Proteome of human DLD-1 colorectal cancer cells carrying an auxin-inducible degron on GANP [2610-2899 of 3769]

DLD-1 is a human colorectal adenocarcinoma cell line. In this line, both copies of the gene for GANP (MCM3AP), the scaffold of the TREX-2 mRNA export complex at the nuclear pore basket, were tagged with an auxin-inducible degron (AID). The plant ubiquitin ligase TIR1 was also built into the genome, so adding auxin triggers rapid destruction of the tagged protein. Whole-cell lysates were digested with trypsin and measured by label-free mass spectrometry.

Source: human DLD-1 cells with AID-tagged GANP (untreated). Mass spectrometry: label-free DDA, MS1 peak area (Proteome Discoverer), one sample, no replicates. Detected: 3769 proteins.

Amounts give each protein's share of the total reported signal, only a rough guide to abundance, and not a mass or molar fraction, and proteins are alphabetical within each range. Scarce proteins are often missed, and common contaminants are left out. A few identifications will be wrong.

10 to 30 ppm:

| gene name | protein name |
| --- | --- |
| AAMP | Angio-associated migratory cell protein |
| AARS2 | Alanine--tRNA ligase, mitochondrial |
| AARSD1 | Alanyl-tRNA editing protein Aarsd1 |
| ABHD6 | Monoacylglycerol lipase ABHD6 |
| ADPRS | ADP-ribosylhydrolase ARH3 |
| ALDH4A1 | Delta-1-pyrroline-5-carboxylate dehydrogenase, mitochondrial |
| ARHGEF2 | Rho guanine nucleotide exchange factor 2 |
| ATP5F1E | ATP synthase F(1) complex subunit epsilon, mitochondrial |
| ATP6V1C1 | V-type proton ATPase subunit C 1 |
| AURKB | Aurora kinase B |
| BABAM1 | BRISC and BRCA1-A complex member 1 |
| BAD | Bcl2-associated agonist of cell death |
| BCAR1 | Breast cancer anti-estrogen resistance protein 1 |
| BIRC6 | Dual E2 ubiquitin-conjugating enzyme/E3 ubiquitin-protein ligase BIRC6 |
| BRCC3 | Lys-63-specific deubiquitinase BRCC36 |
| BTAF1 | TATA-binding protein-associated factor 172 |
| C17orf75 | Protein Njmu-R1 |
| CCDC22 | Coiled-coil domain-containing protein 22 |
| CCDC50 | Coiled-coil domain-containing protein 50 |
| CCDC51 | Mitochondrial potassium channel |
| CCNB1 | G2/mitotic-specific cyclin-B1 |
| CDK4 | Cyclin-dependent kinase 4 |
| CEP131 | Centrosomal protein of 131 kDa |
| CHCHD6 | MICOS complex subunit MIC25 |
| CLU | Clusterin |
| CNOT3 | CCR4-NOT transcription complex subunit 3 |
| COA3 | Cytochrome c oxidase assembly factor 3 homolog, mitochondrial |
| COMMD3 | COMM domain-containing protein 3 |
| COMMD6 | COMM domain-containing protein 6 |
| COMMD9 | COMM domain-containing protein 9 |
| COX7A2L | Cytochrome c oxidase subunit 7A2-like, mitochondrial |
| CPT1A | Carnitine O-palmitoyltransferase 1, liver isoform |
| CTR9 | RNA polymerase-associated protein CTR9 homolog |
| CTSC | Dipeptidyl peptidase 1 |
| CTSZ | Cathepsin Z |
| CUL5 | Cullin-5 |
| CUSTOS | Protein CUSTOS |
| CWF19L1 | CWF19-like protein 1 |
| DBR1 | Lariat debranching enzyme |
| DBT | Lipoamide acyltransferase component of branched-chain alpha-keto acid dehydrogenase complex, mitochondrial |
| DCP1A | mRNA-decapping enzyme 1A |
| DCTN6 | Dynactin subunit 6 |
| DDX24 | ATP-dependent RNA helicase DDX24 |
| DDX3Y | ATP-dependent RNA helicase DDX3Y |
| DENR | Density-regulated protein |
| DNAJC17 | DnaJ homolog subfamily C member 17 |
| DRG2 | Developmentally-regulated GTP-binding protein 2 |
| DYNLT3 | Dynein light chain Tctex-type 3 |
| EPS8L3 | Epidermal growth factor receptor kinase substrate 8-like protein 3 |
| ESF1 | ESF1 homolog |
| EXOC4 | Exocyst complex component 4 |
| EXOC8 | Exocyst complex component 8 |
| FADD | FAS-associated death domain protein |
| FARP1 | FERM, ARHGEF and pleckstrin domain-containing protein 1 |
| FHIP2A | FHF complex subunit HOOK interacting protein 2A |
| FHL3 | Four and a half LIM domains protein 3 |
| GADD45GIP1 | Large ribosomal subunit protein mL64 |
| GAPVD1 | GTPase-activating protein and VPS9 domain-containing protein 1 |
| GFM2 | Ribosome-releasing factor 2, mitochondrial |
| GINS1 | DNA replication complex GINS protein PSF1 |
| GLB1 | Beta-galactosidase |
| GMDS | GDP-mannose 4,6 dehydratase |
| GNA11 | Guanine nucleotide-binding protein subunit alpha-11 |
| GOLGA5 | Golgin subfamily A member 5 |
| GOLPH3 | Golgi phosphoprotein 3 |
| GOSR1 | Golgi SNAP receptor complex member 1 |
| GPHN | Gephyrin |
| GPT2 | Alanine aminotransferase 2 |
| GTF2A2 | Transcription initiation factor IIA subunit 2 |
| GTF3C3 | General transcription factor 3C polypeptide 3 |
| HSP90AA2P | Heat shock protein HSP 90-alpha A2 |
| IMP4 | U3 small nucleolar ribonucleoprotein protein IMP4 |
| IRF2BP1 | Interferon regulatory factor 2-binding protein 1 |
| JMJD6 | Bifunctional arginine demethylase and lysyl-hydroxylase JMJD6 |
| KGD4 | Alpha-ketoglutarate dehydrogenase component 4 |
| KRI1 | Protein KRI1 homolog |
| LRSAM1 | E3 ubiquitin-protein ligase LRSAM1 |
| MAD1L1 | Mitotic spindle assembly checkpoint protein MAD1 |
| MAN2B1 | Lysosomal alpha-mannosidase |
| MBD3 | Methyl-CpG-binding domain protein 3 |
| MBNL2 | Muscleblind-like protein 2 |
| METTL3 | N(6)-adenosine-methyltransferase catalytic subunit METTL3 |
| MFGE8 | Lactadherin |
| MFSD10 | Major facilitator superfamily domain-containing protein 10 |
| MMAB | Corrinoid adenosyltransferase MMAB |
| MRPL4 | Large ribosomal subunit protein uL4m |
| MRPS18A | Large ribosomal subunit protein mL66 |
| MRPS2 | Small ribosomal subunit protein uS2m |
| MRPS26 | Small ribosomal subunit protein mS26 |
| NAA25 | N-alpha-acetyltransferase 25, NatB auxiliary subunit |
| NCAPD3 | Condensin-2 complex subunit D3 |
| NDUFA7 | NADH dehydrogenase [ubiquinone] 1 alpha subcomplex subunit 7 |
| NDUFS7 | NADH dehydrogenase [ubiquinone] iron-sulfur protein 7, mitochondrial |
| NELFB | Negative elongation factor B |
| NENF | Neudesin |
| NHLRC3 | NHL repeat-containing protein 3 |
| NMRAL1 | NmrA-like family domain-containing protein 1 |
| NOP53 | Ribosome biogenesis protein NOP53 |
| NT5C2 | Cytosolic purine 5'-nucleotidase |
| NUDT15 | Nucleotide triphosphate diphosphatase NUDT15 |
| NUDT2 | Bis(5'-nucleosyl)-tetraphosphatase [asymmetrical] |
| NUP153 | Nuclear pore complex protein Nup153 |
| OGFR | Opioid growth factor receptor |
| PANK4 | 4'-phosphopantetheine phosphatase |
| PAPOLA | Poly(A) polymerase alpha |
| PARP14 | Protein mono-ADP-ribosyltransferase PARP14 |
| PDCL3 | Phosducin-like protein 3 |
| PDE4D | 3',5'-cyclic-AMP phosphodiesterase 4D |
| PDRG1 | p53 and DNA damage-regulated protein 1 |
| PM20D2 | Xaa-Arg dipeptidase |
| PPP1R13L | RelA-associated inhibitor |
| PRKCI | Protein kinase C iota type |
| PRRC2C | Protein PRRC2C |
| PSME4 | Proteasome activator complex subunit 4 |
| PTRH1 | Peptidyl-tRNA hydrolase |
| PURA | Transcriptional activator protein Pur-alpha |
| RAP1A | Ras-related protein Rap-1A |
| RAP1B | Ras-related protein Rap-1b |
| RARS2 | Probable arginine--tRNA ligase, mitochondrial |
| RELA | Transcription factor p65 |
| RNASEH2B | Ribonuclease H2 subunit B |
| RPP30 | Ribonuclease P protein subunit p30 |
| RRAS2 | Ras-related protein R-Ras2 |
| SAP30BP | SAP30-binding protein |
| SC5D | Lathosterol oxidase |
| SELENOF | Selenoprotein F |
| SELENOI | Ethanolaminephosphotransferase 1 |
| SERPINB5 | Serpin B5 |
| SHPK | Sedoheptulokinase |
| SLC1A4 | Neutral amino acid transporter A |
| SLC44A2 | Choline transporter-like protein 2 |
| SLC5A3 | Sodium/myo-inositol cotransporter |
| SNX27 | Sorting nexin-27 |
| SPOUT1 | 28S rRNA (uridine-N(3))-methyltransferase |
| SPTLC2 | Serine palmitoyltransferase 2 |
| SRBD1 | S1 RNA-binding domain-containing protein 1 |
| STX10 | Syntaxin-10 |
| SWAP70 | Switch-associated protein 70 |
| TAX1BP3 | Tax1-binding protein 3 |
| TERF2IP | Telomeric repeat-binding factor 2-interacting protein 1 |
| TEX10 | Testis-expressed protein 10 |
| TEX264 | Testis-expressed protein 264 |
| TFIP11 | Tuftelin-interacting protein 11 |
| THNSL1 | Threonine synthase-like 1 |
| THOC7 | THO complex subunit 7 |
| TM9SF4 | Transmembrane 9 superfamily member 4 |
| TMEM200A | Transmembrane protein 200A |
| TMEM214 | Transmembrane protein 214 |
| TMF1 | TATA element modulatory factor |
| TMTC3 | Protein O-mannosyl-transferase TMTC3 |
| TNFRSF10A | Tumor necrosis factor receptor superfamily member 10A |
| TONSL | Tonsoku-like protein |
| TP53I3 | Quinone oxidoreductase PIG3 |
| TTC4 | Tetratricopeptide repeat protein 4 |
| TUBB2A | Tubulin beta-2A chain |
| UBE2D3 | Ubiquitin-conjugating enzyme E2 D3 |
| UBE4A | Ubiquitin conjugation factor E4 A |
| UBL4A | Ubiquitin-like protein 4A |
| UBQLN1 | Ubiquilin-1 |
| USP19 | Ubiquitin carboxyl-terminal hydrolase 19 |
| UTP20 | Small subunit processome component 20 homolog |
| WASHC5 | WASH complex subunit 5 |
| WDR11 | WD repeat-containing protein 11 |
| YTHDF3 | YTH domain-containing family protein 3 |
| ZC3H18 | Zinc finger CCCH domain-containing protein 18 |
| ZDHHC5 | Palmitoyltransferase ZDHHC5 |

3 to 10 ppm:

| gene name | description |
| --- | --- |
| ABRAXAS2 | BRISC complex subunit Abraxas 2 |
| AGFG1 | Arf-GAP domain and FG repeat-containing protein 1 |
| AGO2 | Protein argonaute-2 |
| AK6 | Adenylate kinase isoenzyme 6 |
| AKAP8 | A-kinase anchor protein 8 |
| ANKRD28 | Serine/threonine-protein phosphatase 6 regulatory ankyrin repeat subunit A |
| AP1M2 | AP-1 complex subunit mu-2 |
| ARRB1 | Beta-arrestin-1 |
| ASH2L | Set1/Ash2 histone methyltransferase complex subunit ASH2 |
| ATG3 | Ubiquitin-like-conjugating enzyme ATG3 |
| ATP6AP2 | Renin receptor |
| ATPAF1 | ATP synthase mitochondrial F1 complex assembly factor 1 |
| BAG5 | BAG family molecular chaperone regulator 5 |
| BAZ1B | Tyrosine-protein kinase BAZ1B |
| CA2 | Carbonic anhydrase 2 |
| CASP8 | Caspase-8 |
| CCNT1 | Cyclin-T1 |
| CD47 | Leukocyte surface antigen CD47 |
| CDC123 | Translation initiation factor eIF2 assembly protein |
| CDC16 | Cell division cycle protein 16 homolog |
| CDC23 | Cell division cycle protein 23 homolog |
| CEMIP2 | Cell surface hyaluronidase CEMIP2 |
| CHMP7 | Charged multivesicular body protein 7 |
| CNOT7 | CCR4-NOT transcription complex subunit 7 |
| CSK | Tyrosine-protein kinase CSK |
| DDA1 | DET1- and DDB1-associated protein 1 |
| DDX19B | ATP-dependent RNA helicase DDX19B |
| DIMT1 | Dimethyladenosine transferase |
| DIP2B | Disco-interacting protein 2 homolog B |
| ECE1 | Endothelin-converting enzyme 1 |
| EIF2D | Eukaryotic translation initiation factor 2D |
| ENAH | Protein enabled homolog |
| EPB41L1 | Band 4.1-like protein 1 |
| EYA3 | Protein phosphatase EYA3 |
| FBXO22 | F-box only protein 22 |
| FKBP15 | FK506-binding protein 15 |
| FLAD1 | FAD synthase |
| FXR2 | RNA-binding protein FXR2 |
| GAK | Cyclin-G-associated kinase |
| GET4 | Golgi to ER traffic protein 4 homolog |
| GIT1 | ARF GTPase-activating protein GIT1 |
| GRHL2 | Grainyhead-like protein 2 homolog |
| GTF2E1 | General transcription factor IIE subunit 1 |
| HDHD3 | Haloacid dehalogenase-like hydrolase domain-containing protein 3 |
| HMGA2 | High mobility group protein HMGI-C |
| HMGCS2 | Hydroxymethylglutaryl-CoA synthase, mitochondrial |
| IKBIP | Inhibitor of nuclear factor kappa-B kinase-interacting protein |
| ISY1 | Pre-mRNA-splicing factor ISY1 homolog |
| KCMF1 | E3 ubiquitin-protein ligase KCMF1 |
| KIAA2013 | Uncharacterized protein KIAA2013 |
| KRAS | GTPase KRas |
| LARP4 | La-related protein 4 |
| LNPK | Endoplasmic reticulum junction formation protein lunapark |
| MAP7 | Ensconsin |
| MCAT | Malonyl-CoA-acyl carrier protein transacylase, mitochondrial |
| METTL26 | Methyltransferase-like 26 |
| MRPS10 | Small ribosomal subunit protein uS10m |
| MRPS5 | Small ribosomal subunit protein uS5m |
| MRRF | Ribosome-recycling factor, mitochondrial |
| MTIF2 | Translation initiation factor IF-2, mitochondrial |
| MVD | Diphosphomevalonate decarboxylase |
| MVK | Mevalonate kinase |
| NAGA | Alpha-N-acetylgalactosaminidase |
| NBN | Nibrin |
| NCAPH2 | Condensin-2 complex subunit H2 |
| NDRG1 | Protein NDRG1 |
| NELFE | Negative elongation factor E |
| NGDN | Neuroguidin |
| NLE1 | Notchless protein homolog 1 |
| NME3 | Nucleoside diphosphate kinase 3 |
| NOMO1 | BOS complex subunit NOMO1 |
| NOSIP | Nitric oxide synthase-interacting protein |
| NRDC | Nardilysin |
| NSMCE1 | Non-structural maintenance of chromosomes element 1 homolog |
| NUDT16 | U8 snoRNA-decapping enzyme |
| ORC3 | Origin recognition complex subunit 3 |
| OVCA2 | Esterase OVCA2 |
| P4HTM | Transmembrane prolyl 4-hydroxylase |
| PARN | Poly(A)-specific ribonuclease PARN |
| PAXX | Protein PAXX |
| PCCA | Propionyl-CoA carboxylase alpha chain, mitochondrial |
| PDHX | Pyruvate dehydrogenase protein X component, mitochondrial |
| PLD3 | 5'-3' exonuclease PLD3 |
| POGZ | Pogo transposable element with ZNF domain |
| POLRMT | DNA-directed RNA polymerase, mitochondrial |
| PRIM2 | DNA primase large subunit |
| PSMG3 | Proteasome assembly chaperone 3 |
| QTRT1 | Queuine tRNA-ribosyltransferase catalytic subunit 1 |
| RAP2B | Ras-related protein Rap-2b |
| RHOBTB3 | Rho-related BTB domain-containing protein 3 |
| RNMT | mRNA cap guanine-N(7) methyltransferase |
| RPP40 | Ribonuclease P protein subunit p40 |
| RPRD1A | Regulation of nuclear pre-mRNA domain-containing protein 1A |
| SATB2 | DNA-binding protein SATB2 |
| SETD1A | Histone-lysine N-methyltransferase SETD1A |
| SETD3 | Actin-histidine N-methyltransferase |
| SH2D4A | SH2 domain-containing protein 4A |
| SLC25A12 | Electrogenic aspartate/glutamate antiporter SLC25A12, mitochondrial |
| SMNDC1 | Survival of motor neuron-related-splicing factor 30 |
| SNAP29 | Synaptosomal-associated protein 29 |
| SNTB2 | Beta-2-syntrophin |
| SPRYD7 | SPRY domain-containing protein 7 |
| SUN1 | SUN domain-containing protein 1 |
| SUZ12 | Polycomb protein SUZ12 |
| TARS2 | Threonine--tRNA ligase, mitochondrial |
| TIMM10B | Mitochondrial import inner membrane translocase subunit Tim10 B |
| TMEM205 | Transmembrane protein 205 |
| TMEM30A | Cell cycle control protein 50A |
| TMUB1 | Transmembrane and ubiquitin-like domain-containing protein 1 |
| TMX4 | Thioredoxin-related transmembrane protein 4 |
| TOM1L1 | TOM1-like protein 1 |
| TOM1L2 | TOM1-like protein 2 |
| TOX4 | TOX high mobility group box family member 4 |
| UBE2E1 | Ubiquitin-conjugating enzyme E2 E1 |
| UBE3A | Ubiquitin-protein ligase E3A |
| UPF2 | Regulator of nonsense transcripts 2 |
| URB1 | Nucleolar pre-ribosomal-associated protein 1 |
| WAPL | Wings apart-like protein homolog |
| WRAP53 | Telomerase Cajal body protein 1 |
| YIPF5 | Protein YIPF5 |
| YJU2 | Splicing factor YJU2 |
| YY1 | Transcriptional repressor protein YY1 |
| ZC3H4 | Zinc finger CCCH domain-containing protein 4 |
| ZMYND8 | MYND-type zinc finger-containing chromatin reader ZMYND8 |